Pectinesterase 5 (PME5), Arabidopsis thaliana [Q5MFV8]

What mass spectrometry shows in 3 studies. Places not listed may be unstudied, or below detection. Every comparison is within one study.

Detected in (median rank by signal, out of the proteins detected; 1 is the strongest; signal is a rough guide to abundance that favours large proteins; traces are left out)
• mature pollen — rank 2100 of 3700 (1 study)

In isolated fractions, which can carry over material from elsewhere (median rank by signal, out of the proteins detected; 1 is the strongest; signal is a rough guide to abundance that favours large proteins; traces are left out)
• pollen, mitochondria — rank 86 of 880 (1 study)

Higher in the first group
• carbon starvation vs control with carbon [Arabidopsis thaliana Col-0 plants]: 1.9x (n=4)
• carbon starvation vs control with carbon, in atg7 knockout [Arabidopsis thaliana plants]: 2.1x (n=4)
• carbon starvation vs control with carbon, in atg8 nine-gene mutant [Arabidopsis thaliana plants]: 3.3x (n=4)